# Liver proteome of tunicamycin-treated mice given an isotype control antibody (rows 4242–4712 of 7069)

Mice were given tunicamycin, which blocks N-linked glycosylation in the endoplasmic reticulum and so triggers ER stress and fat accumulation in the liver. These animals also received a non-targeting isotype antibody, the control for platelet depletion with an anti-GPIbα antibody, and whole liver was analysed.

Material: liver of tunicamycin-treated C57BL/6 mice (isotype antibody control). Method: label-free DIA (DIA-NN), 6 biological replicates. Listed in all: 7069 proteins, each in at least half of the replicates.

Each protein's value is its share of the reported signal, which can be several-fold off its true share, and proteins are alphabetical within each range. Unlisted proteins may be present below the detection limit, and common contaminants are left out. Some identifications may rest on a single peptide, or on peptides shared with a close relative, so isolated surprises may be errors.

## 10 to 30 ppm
Aasdhppt; Abca8b; Acp2; Adap2; Adck1; Adprh; Afg1l; Aftph; Ago1; Ago4/Ago3/Ago2/…; Akap13; Alg11; Ampd3/Ampd2; Anapc2; Ankrd28; Anks1a; Ap4m1; Apaf1; Apba3; App; Aqp11; Arhgap25; Arhgap5; Arhgef7.
Armc10; Arr3; Arrb2; Atg13; Atp6ap1; Atpaf1; Atrx; B4galt1; Bacc1; Banf1; Basp1; Bcar1; Bckdk; Bfar; Bin3; Birc6; Bloc1s1; Bola3; Btd; C1s1; C2cd2; Camk2a/Camk2d/Camk2g; Camk2d; Camp.
Card19; Cav1; Cbr3; Cbx5; Ccnk; Ccny; Cd163; Cd300lg; Cdc16; Cdc34; Cdc40; Cdc42bpa/Cdc42bpb; Cdkal1; Ceacam1; Celf2; Cetn1/Cetn2; Chchd2; Cherp; Churc1; Ckm/Ckb; Clasp1; Clcn5; Clec4g; Clp1.
Clptm1l; Cnot10; Cnot2; Cnot6l; Coa6; Cog1; Cog3; Cog8; Commd8; Cpb2; Creb1; Creld1; Crym; Ctbs; Ctdnep1; Ctu2; Cwc22; Cyth3/Cyth2/Cyth1; D2hgdh; Daam1; Dars2; Dcaf7; Dctn6; Ddx18.
Ddx41; Ddx52; Dhps; Dido1; Dimt1; Dip2b; Dnaaf5; Dnajc21; Dnajc25; Dock1; Dock7; Dohh; Dpysl3; Dut; Ece1; Eef2k; Elmo3; Eloa; Elp4; Emg1; Emilin1; Eml3; Ensa; Eogt.
Epg5; Erbin; Ergic2; Etnk1; Evi5; Evl; Exoc1; Exoc2; Exoc6; Exosc10; F13b; Fadd; Fam83h; Fars2; Fastkd2; Fbxo3; Fgl1; Fnbp1; Fntb; Focad; Foxk1; Frmd4a; Fto; Fuca1.
Fyco1; Ganc; Gbp2; Gbp6/Gbp3/Gbp7; Gca; Glb1l; Gle1; Gli1; Gls; Gmfg; Gpat4; Gramd2b; Grb14; Grwd1; Gtf2b; Gtf3c2; Gtpbp8; Gucy1b1; Gvin1; Gys1; Hat1; Hesx1; Hgh1; Hk3.
Hook1; Hscb; Hsdl1; Ifit3; Igf2bp1; Igkv9-120; Immp2l; Inpp4a; Ints11; Ints9; Ipo11; Irf2bpl; Itfg2; Itga2; Itgb2; Itpr2; Jmjd6; Kat7; Khdc4; Khdrbs3; Kif14/Kif9; Kif3a; Klc1; Klc2.
Ldlrap1; Leo1; Ltv1; Lyrm2; Lyrm7; Maco1; Maea; Magee1; Map1lc3b; Map2k6; Map3k5; Mapk8ip3; Mark3; Mast4; Mcam; Mcfd2; Mcm7; Mcmbp; Med1; Metap1d; Mettl13; Mettl16; Mettl5; Mff.
Micu1; Micu2; Mkrn2; Mlst8; Mrm3; Mrpl42; Mrpl51; Msrb3; Mtmr6; Mtrf1l; Myd88; Myl1/Myl3; Myrf; Naa16; Naalad2; Ncoa5; Ndrg3; Necab1; Nelfcd; Nelfe; Nepro; Nf2; Nfic; Nfyb.
Nfyc; Ninj1; Nipbl; Nme6; Noa1; Noc2l; Nptn; Nr3c1; Nsun4; Ntmt1; Nudcd3; Nup43; Nup54; Nup98; Ormdl3; Ovca2; Ig kappa chain V-VI region NQ2-6.1 (P04945); P4ha2; Pak4; Pank4; Paox; Pard3; Parp3; Pawr.
Pcm1; Pds5a; Pdzd8; Pfkp; Pgap1; Pgm2l1; Phldb2; Pigk; Pigs; Pih1d1; Pik3r2/Pik3r1; Pitpnc1; Pkn2; Pla2g6; Plekha6; Plekhf1; Plin5; Pltp; Plvap; Polr2g; Ppan; Ppfibp1; Ppie; Ppil4.
Ppip5k1/Ppip5k2; Ppp1r14a; Ppp1r18; Ppp1r2; Ppp1r3b; Ppp1r8; Ppp1r9b; Ppwd1; Praf2; Prkar2b; Prkca; Prkrip1; Prox1; Ptpn9; Pum3; Splicing factor C9orf78 homolog (Q3TQI7); Qsox1; Rab23; Rab8b; Rab9b/Rab9a; Rabgap1l; Rabl6; Rap2c; Rbbp6.
Rbck1; Rbm15; Rbm7; Rcn3; Rdh12; Reep3; Reps2; Rex1bd; Rfng; Rin3; Rmnd5a; Rnf123; Rnf170; Rnf214; Rpap3; Rpf1; Rps6ka3; Rps6kb1; Rrm1; Rrp1; Rrp9; Rrs1; Runx2; Rxra.
Sap30bp; Saysd1; Sbf1; Scamp4; Sdc4; Sdhaf4; Selenok; Selenow; Sesn2; Sgpp1; Shc2; Sigirr; Sin3a; Slc17a9; Slc25a32; Slc35e1; Slc44a2; Slc66a2; Slc7a6os; Slu7; Slx9; Smarca2; Smarca4/Smarca2; Smarcb1.
Smpd1; Snta1/Sntb2/Sntb1; Sntb2; Spout1; Sptlc2; Srbd1; St3gal1; St3gal4; St3gal5; St6gal1; Stag2; Stard3nl; Stard7; Stau2/Stau1; Stim2; Stmn2; Stx6; Stxbp1; Surf6; Susd2; Syf2; Szrd1; Tamm41; Tarbp2.
Tbc1d13; Tbc1d22a; Tbc1d24; Tbc1d8b; Tdrd3; Tdrp; Tep1; Tfrc; Thoc5; Timm8a2; Tlcd2; Tln2; Tmem104; Tmem168; Tmem9/Tmem9b; Tns2; Tns3; Tom1l1; Top2b; Tor2a; Tprkb; Tradd; Trim21; Trip4.
Trpa1; Tspan7; Tsr2; Ttc32; Tut1; Tvp23b; Txlng; Tysnd1; Ubap1; Ube2o; Ube2v2; Ubp1; Ubr5; Ubxn7; Uckl1; Ugt3a1; Uprt; Uqcc5; Uri1; Usp25; Usp46/Usp12; Usp6nl; Vamp4; Vamp5.
Vma12; Vps18; Vps33b; Vps37b; Vps37c; Vps39; Vps51; Vps52; Vrk1; Vti1a; Wdr18; Wdr33; Wdr4; Wdr44; Wdr45b; Wdr55; Wdr59; Wdr6; Wdr7; Wdr74; Wdr89; Wdtc1; Wipf1; Wwc2.
Xpo4; Xpo5; Xrn1; Ylpm1; Yrdc; Ythdc1; Ythdc2; Ythdf2; Zbtb33; Zc3h14; Zdhhc5; Zmat2; Znf330; Znf593; Znf598.